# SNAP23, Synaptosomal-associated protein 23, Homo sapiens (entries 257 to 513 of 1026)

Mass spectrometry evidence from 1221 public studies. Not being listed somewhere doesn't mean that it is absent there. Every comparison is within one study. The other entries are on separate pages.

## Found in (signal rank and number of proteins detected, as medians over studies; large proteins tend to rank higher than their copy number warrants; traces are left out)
SGBS preadipocytes — no. 1200 of 2600 (1 study)
VCaP cells — no. 1800 of 6300 (2 studies, 1700 to 1900)
451Lu cells — no. 1400 of 4000 (1 study)
colorectal adenoma — no. 1600 of 5200 (2 studies, 1400 to 1900)
breast tumor — no. 1500 of 4600 (5 studies, 1200 to 2500)
EGI-1 cells — no. 1700 of 5800 (1 study)
AC16 cells — no. 1800 of 6500 (2 studies, 1500 to 2100)
NT2-D1 cells — no. 1600 of 4800 (1 study)
OV231 cells — no. 1900 of 7200 (1 study)
SIG-M5 cells — no. 1700 of 5800 (1 study)
pancreatic ductal adenocarcinoma xenograft (Homo sapiens with Mus musculus) — no. 1200 of 2800 (1 study)
HT-29 cells — no. 1900 of 7100 (6 studies, 1600 to 2600)
GP2d cells — no. 1800 of 6200 (1 study)
subcutaneous adipose tissue — no. 1600 of 4800 (2 studies, 1500 to 1700)
jejunal mucosa — no. 1900 of 6400 (1 study)
circulating osteoprogenitor cells — no. 1200 of 2900 (1 study)
NCI-H1975 cells — no. 2100 of 7900 (1 study)
amnion — no. 1100 of 2100 (1 study)
U2OS cells — no. 1700 of 5200 (18 studies, middle half 1200 to 1800)
HAP1 cells — no. 2000 of 7100 (11 studies, middle half 1800 to 2100)
RCC4 cells — no. 1900 of 6300 (1 study)
colon — no. 1500 of 4400 (7 studies, 230 to 2200)
Caco-2 cells (Homo sapiens with Severe acute respiratory syndrome coronavirus 2) — no. 1700 of 5100 (4 studies, 1300 to 2400)
JeKo-1 cells — no. 1700 of 5500 (1 study)
dermal fibroblasts — no. 1800 of 5700 (8 studies, middle half 1300 to 2000)
HEK293 Flp-In cells — no. 2200 of 8400 (1 study)
synovial membrane — no. 2000 of 7000 (1 study)
renal proximal tubular epithelial cells (Homo sapiens with BK polyomavirus) — no. 2000 of 7500 (1 study)
MOLT-4 cells — no. 1800 of 5600 (2 studies, 1400 to 2100)
WM239A cells — no. 2000 of 7200 (1 study)
JSQ-3 cells — no. 1300 of 3300 (1 study)
reticulocytes — no. 810 of 1200 (1 study)
Panc-1 cells — no. 1800 of 5900 (7 studies, 620 to 2500)
enteroids — no. 1900 of 6300 (1 study)
peripheral blood leukemia cells — no. 1800 of 5600 (3 studies, 1500 to 2100)
myotubes — no. 1400 of 3700 (2 studies, 1400 to 1500)
HLE-B3 cells — no. 1600 of 4600 (1 study)
SK-N-SH cells (Homo sapiens with Severe acute respiratory syndrome coronavirus 2) — no. 1600 of 4600 (1 study)
renal proximal tubular epithelial cells — no. 2100 of 7500 (1 study)
Calu-3 cells — no. 2100 of 7400 (2 studies, 1700 to 2400)
cultured adipocytes — no. 1900 of 6000 (1 study)
A1847 cells — no. 1600 of 4400 (1 study)
podocytes — no. 1300 of 2900 (1 study)
teratoma — no. 1400 of 3400 (1 study)
PLB-985 cells — no. 1900 of 5900 (1 study)
colorectal tumor — no. 1700 of 5100 (4 studies, 1200 to 2400)
mitral valve — no. 1300 of 3000 (1 study)
LOUCY cells — no. 1500 of 3600 (1 study)
pancreas — no. 1900 of 6200 (3 studies, 1800 to 2500)
SK-MEL-28 cells — no. 2500 of 11000 (1 study)
KG-1a cells — no. 1900 of 6000 (1 study)
MM6 cells — no. 1900 of 5900 (1 study)
peripheral blood leukocytes — no. 1600 of 4100 (1 study)
HPNE cells — no. 1700 of 4900 (1 study)
uterine fluid — no. 1200 of 2400 (1 study)
UT-7 cells — no. 1900 of 5900 (1 study)
gingival fibroblasts (Homo sapiens with Human alphaherpesvirus 1) — no. 1800 of 5200 (1 study)
RS4;11 cells — no. 1900 of 5800 (1 study)
THP-1 cells (Homo sapiens with Semliki Forest virus) — no. 1700 of 4900 (1 study)
NCI-H1568 cells — no. 2100 of 7200 (1 study)
esophageal epithelium — no. 1200 of 2500 (1 study)
jejunal enterocytes — no. 1900 of 6200 (1 study)
OCI-AML3 cells — no. 1600 of 4300 (3 studies, 880 to 2200)
UM-UC-3 cells — no. 1800 of 5200 (1 study)
ovarian tumor — no. 2100 of 7300 (3 studies, 1700 to 2100)
hTERT-BJ-5ta fibroblasts — no. 1200 of 2300 (1 study)
MKN45 cells — no. 1200 of 2400 (1 study)
SF188 cells — no. 1300 of 2800 (1 study)
NCI-H23 cells — no. 1800 of 5400 (2 studies, 1300 to 2300)
KBM-7 cells — no. 2200 of 7500 (1 study)
HK-2 cells — no. 1700 of 4600 (2 studies, 1400 to 2000)
T24 cells — no. 1700 of 4400 (4 studies, 830 to 2100)
fibroblasts (Homo sapiens with Murine respirovirus) — no. 2100 of 7300 (1 study)
bone marrow mesenchymal stem cells — no. 1900 of 5500 (2 studies, 1400 to 2300)
fibroblasts — no. 1900 of 5700 (6 studies, 1700 to 2000)
tumor — no. 2000 of 6200 (1 study)
BxPC-3 cells — no. 1500 of 3300 (3 studies, 500 to 1500)
RPMI-8226 cells — no. 2000 of 6200 (2 studies, 1500 to 2500)
thymus — no. 1400 of 3100 (1 study)
colon submucosa/wall — no. 1400 of 3000 (1 study)
MOLM-13 cells — no. 1800 of 4800 (4 studies, 1600 to 2500)
SK-N-BE(2)-C cells — no. 1700 of 4700 (1 study)
acute myeloid leukemia cells — no. 1700 of 4300 (1 study)
lung tumor — no. 1800 of 4700 (5 studies, 1300 to 1900)
pancreatic tumor — no. 1800 of 5100 (4 studies, 1500 to 2800)
U1 cells (Homo sapiens with Human immunodeficiency virus 1) — no. 2000 of 6400 (1 study)
esophagus — no. 1900 of 5800 (3 studies, 1700 to 2400)
pluripotent stem cells — no. 1900 of 5600 (1 study)
placental villi (Homo sapiens with Zika virus) — no. 1500 of 3200 (1 study)
skull bone marrow — no. 1700 of 4300 (1 study)
THP-1 macrophages (Homo sapiens with Vaccinia virus) — no. 2200 of 7200 (1 study)
MCF10A cells — no. 2000 of 6300 (7 studies, 800 to 2900)
monocyte-derived mature dendritic cells (Homo sapiens with Human alphaherpesvirus 2) — no. 1600 of 3900 (1 study)
iPSC-derived myoblasts — no. 1900 of 5700 (1 study)
kidney tubular epithelial cells — no. 2500 of 9200 (1 study)
colon mucosa — no. 1700 of 4200 (3 studies, 1600 to 2100)
lung — no. 1600 of 4000 (8 studies, middle half 1200 to 2000)
TIG-3 cells — no. 2100 of 6700 (1 study)
monocyte-derived mature dendritic cells (Homo sapiens with Human alphaherpesvirus 1) — no. 1600 of 3900 (1 study)
RD cells — no. 2300 of 7700 (2 studies, 2200 to 2400)
PSN1 cells — no. 2500 of 8900 (1 study)
articular chondrocytes — no. 2200 of 7200 (1 study)
NLF cells — no. 1600 of 3600 (1 study)
ileum — no. 1600 of 3500 (1 study)
JHOC-5 cells — no. 2200 of 6900 (2 studies, 1900 to 2400)
PEER cells — no. 1500 of 3400 (1 study)
carotid atherosclerotic plaque — no. 1800 of 4400 (1 study)
mural thrombus — no. 1100 of 1700 (1 study)
trophectoderm-like cells — no. 2500 of 8600 (1 study)
luminal progenitor cells — no. 2000 of 5800 (1 study)
cardiac fibroblasts — no. 1500 of 3200 (2 studies, 1400 to 1600)
H4 cells — no. 1900 of 5100 (1 study)
ES-2 cells — no. 1800 of 4800 (1 study)
BT40 cells — no. 1800 of 4600 (1 study)
T-ALL cells — no. 1800 of 4800 (2 studies, 1000 to 2600)
H441 cells — no. 2300 of 7600 (3 studies, 2000 to 3100)
CuFi-5 cells — no. 1600 of 3700 (1 study)
PC-3 cells — no. 2200 of 6600 (8 studies, middle half 1600 to 2500)
AML blasts — no. 1900 of 5000 (1 study)
gastric tumor tissue immune cells — no. 1100 of 1600 (1 study)
HFF-1 cells — no. 1800 of 4700 (4 studies, 1300 to 1900)
fibroblasts (Homo sapiens with Human betaherpesvirus 5) — no. 2200 of 6900 (1 study)
mature monocyte-derived dendritic cells — no. 1600 of 3800 (1 study)
SK-MEL-239 cells — no. 1800 of 4700 (1 study)
HFFF-TERT fibroblasts (Homo sapiens with Vaccinia virus) — no. 2200 of 6900 (2 studies, 1700 to 2800)
MCF7 and T47D cells — no. 2300 of 7400 (1 study)
SW480 cells — no. 2300 of 7200 (6 studies, 2000 to 3300)
CaOV3 cells — no. 1900 of 5000 (1 study)
brainstem — no. 1700 of 4000 (1 study)
Huh7 xenograft tumor (Homo sapiens with Mus musculus) — no. 1800 of 4400 (1 study)
femoral artery — no. 1600 of 3600 (1 study)
Jurkat cells — no. 2100 of 6000 (16 studies, middle half 1300 to 2400)
SKOV3-IP1 cells — no. 2200 of 6300 (1 study)
SUP-T1 cells — no. 1400 of 2700 (2 studies, 1300 to 1600)
sperm — no. 1400 of 2600 (9 studies, middle half 1300 to 2000)
aortic valve — no. 1700 of 3800 (1 study)
DKFZ-BT66 cells — no. 2100 of 5700 (1 study)
DU145 cells — no. 2200 of 6200 (2 studies, 2100 to 2200)
urine — no. 1300 of 2300 (2 studies, 910 to 1700)
liver metastasis — no. 2300 of 7000 (1 study)
H460 cells — no. 1900 of 4800 (2 studies, 1800 to 2000)
MOLT-16 cells — no. 1600 of 3400 (1 study)
MDA-MB-231 cells — no. 1900 of 4800 (28 studies, middle half 1500 to 2800)
kidney organoids — no. 1700 of 3800 (2 studies, 1100 to 2300)
GAMG cells — no. 2300 of 7000 (2 studies, 2100 to 2500)
skin fibroblasts — no. 1800 of 4400 (7 studies, 1300 to 2100)
cancer cell lines — no. 2300 of 6900 (2 studies)
RPE1 cells — no. 1900 of 4600 (3 studies, 1800 to 3000)
NB4 cells — no. 1900 of 4900 (2 studies, 1900 to 2000)
urinary bladder — no. 1900 of 4600 (1 study)
A549 cells (Homo sapiens with Simian adenovirus Y25 with Severe acute respiratory syndrome coronavirus 2) — no. 2200 of 6400 (1 study)
EBC-1 cells — no. 2000 of 5000 (2 studies, 740 to 3200)
N/TERT keratinocytes — no. 1900 of 4700 (1 study)
gingival crevicular fluid (Homo sapiens with microbial community) — no. 1400 of 2500 (1 study)
placental villi — no. 1600 of 3200 (1 study)
bone marrow reticulocytes — no. 1200 of 1700 (1 study)
HepAD38 cells — no. 1800 of 4400 (1 study)
ML-2 cells — no. 2100 of 5800 (1 study)
CCRF-CEM cells — no. 1700 of 3600 (1 study)
skeletal muscle myotubes — no. 1600 of 3400 (2 studies, 1000 to 2300)
Expi293F cells — no. 1600 of 3400 (1 study)
KM12L4a cells — no. 2100 of 5600 (1 study)
WI-38 cells — no. 1400 of 2500 (1 study)
trophectoderm stem cells — no. 1500 of 3000 (1 study)
OMM2.5 cells — no. 1600 of 3400 (1 study)
MM.1S cells — no. 2100 of 5600 (8 studies, middle half 1700 to 2600)
BLM cells — no. 2500 of 7700 (1 study)
meningioma — no. 1300 of 2100 (1 study)
lymphoma cell lines — no. 2700 of 9100 (1 study)
SUM159PT cells — no. 2200 of 6000 (4 studies, 2000 to 2700)
A431 cells — no. 2200 of 6200 (4 studies, 1400 to 2700)
olfactory mucosa — no. 1600 of 3300 (1 study)
HCT116 cells — no. 2200 of 5700 (28 studies, middle half 1900 to 2600)
macrophages — no. 1800 of 3900 (1 study)
MDA-MB-468 cells — no. 2300 of 6700 (3 studies, 1500 to 2500)
KURAMOCHI cells — no. 2000 of 5100 (1 study)
mature monocyte-derived dendritic cells (Homo sapiens with human herpesvirus 2) — no. 1800 of 3800 (1 study)
astrocytes (Homo sapiens with Human immunodeficiency virus 1 with Severe acute respiratory syndrome coronavirus 2) — no. 2100 of 5600 (1 study)
tumor-associated macrophages — no. 2000 of 4700 (2 studies, 1000 to 2900)
lung alveoli — no. 1200 of 1700 (1 study)
ALL-SIL cells — no. 1700 of 3300 (1 study)
RC-K8 cells — no. 2600 of 7800 (1 study)
myoblasts — no. 1700 of 3400 (1 study)
KARPAS-45 cells — no. 1700 of 3400 (1 study)
carotid artery — no. 1300 of 2200 (1 study)
aortic smooth muscle cells — no. 2100 of 5300 (1 study)
IGROV1 cells — no. 2100 of 5200 (1 study)
interventricular septum — no. 2100 of 5400 (1 study)
H1975 cells — no. 1600 of 3000 (1 study)
HEK293 cells — no. 2300 of 6400 (41 studies, middle half 1700 to 2900)
OV81.2 cells — no. 2500 of 7200 (1 study)
Caki-1 cells — no. 1700 of 3400 (1 study)
ACHN cells — no. 1700 of 3400 (1 study)
A549-ACE2 cells — no. 2200 of 5700 (3 studies, 2100 to 3000)
HFFF-TERT fibroblasts (Homo sapiens with Human betaherpesvirus 5) — no. 2400 of 7000 (2 studies, 2400 to 2500)
Panc 10.05 cells — no. 2200 of 5500 (1 study)
kidney — no. 1700 of 3600 (6 studies, 1400 to 2700)
thyroid gland — no. 1900 of 4100 (2 studies, 1700 to 2000)
cardiac organoids — no. 2100 of 5200 (2 studies)
infrarenal aorta — no. 1400 of 2300 (1 study)
astrocytes (Homo sapiens with Severe acute respiratory syndrome coronavirus 2) — no. 2200 of 5600 (1 study)
A-498 cells — no. 2100 of 5300 (2 studies, 1800 to 2500)
MFM223 and MDA-MB-231 cells — no. 2400 of 6900 (1 study)
HCA2 fibroblasts — no. 1300 of 2000 (1 study)
CD34+ bone marrow cells — no. 1900 of 4100 (1 study)
OE19 cells — no. 1700 of 3200 (1 study)
HFFF-TERT fibroblasts — no. 2500 of 6900 (2 studies, 1800 to 3100)
A549-ACE2 cells (Homo sapiens with Severe acute respiratory syndrome coronavirus 2) — no. 2200 of 5700 (3 studies, 2100 to 3100)
CD4+CCR6+ T cells — no. 2100 of 5000 (1 study)
monocyte-derived mature dendritic cells — no. 1800 of 3900 (1 study)
HEK293T cells — no. 2200 of 5600 (39 studies, middle half 1400 to 2500)
MUTZ-3 cells — no. 1900 of 4200 (1 study)
NCI-H1650 cells — no. 1700 of 3300 (1 study)
Kasumi-1 cells — no. 2000 of 4500 (3 studies, 900 to 2200)
MIA PaCa-2 cells — no. 2300 of 6100 (9 studies, middle half 2100 to 2500)
HPB-ALL cells — no. 1700 of 3200 (1 study)
U251 cells — no. 2200 of 5400 (3 studies, 1400 to 2700)
T cells — no. 1700 of 3300 (4 studies, 1300 to 1900)
MEL202 R625G-DEG cells — no. 2700 of 7900 (1 study)
neural progenitor cells — no. 2600 of 7500 (2 studies, 2100 to 3100)
HT-1080 cells — no. 2100 of 5000 (5 studies, 1800 to 3400)
low-density neutrophils — no. 1700 of 3200 (1 study)
kidney tubules — no. 2100 of 5000 (1 study)
bone marrow mesenchymal progenitor cells — no. 1800 of 3500 (1 study)
skin tumor — no. 2400 of 6500 (1 study)
breast — no. 2300 of 5900 (3 studies, 1700 to 2500)
A375 cells — no. 2300 of 6000 (11 studies, middle half 1400 to 2600)
mammary xenograft tumor (Homo sapiens with Mus musculus) — no. 2700 of 8100 (1 study)
HFF-1 cells (Homo sapiens with Human betaherpesvirus 5) — no. 2200 of 5100 (1 study)
high-grade glioma — no. 2100 of 4600 (1 study)
NCI-H2030 cells — no. 2300 of 5600 (2 studies, 1800 to 2800)
HSB-2 cells — no. 1800 of 3300 (1 study)
Calu-3 cells (Homo sapiens with Severe acute respiratory syndrome coronavirus 2) — no. 2600 of 7400 (3 studies, 1900 to 3000)
NIH:OVCAR-3 cells — no. 2100 of 4900 (1 study)
pancreatic duct-like organoids — no. 2200 of 5200 (2 studies, 1600 to 2800)
honeycomb cyst airway — no. 1800 of 3500 (1 study)
visceral adipose tissue — no. 1500 of 2500 (1 study)
brown adipocytes — no. 1700 of 3100 (1 study)
LM3 cells — no. 2200 of 5300 (1 study)
myoblasts (Homo sapiens with Zika virus) — no. 1800 of 3300 (1 study)
LNCaP cells — no. 2400 of 6000 (7 studies, 1000 to 4300)
ChiPS4 cells — no. 1900 of 3900 (1 study)
organotypic epidermis — no. 2500 of 6700 (1 study)
U-87 MG cells — no. 2600 of 7400 (3 studies, 1100 to 2800)
pancreatic tumor epithelium — no. 1700 of 3200 (1 study)
BE(2)-C cells — no. 2300 of 5400 (2 studies, 1900 to 2600)
TT cells — no. 2800 of 8100 (1 study)
CD3+ T cells — no. 1700 of 3100 (1 study)
neuroblastoma cells — no. 1900 of 3800 (1 study)
testis — no. 2300 of 5700 (1 study)
iPS cells — no. 1900 of 3800 (4 studies, 1100 to 2000)
tumor pericytes — no. 2300 of 5600 (1 study)
astrocytes — no. 2300 of 5600 (1 study)
CD8+ T cells — no. 1600 of 2800 (2 studies, 1400 to 1800)
LM2 cells — no. 2700 of 7400 (1 study)
iPSC-derived cardiac cells — no. 2600 of 6800 (1 study)
NUGC-4 cells — no. 1500 of 2300 (1 study)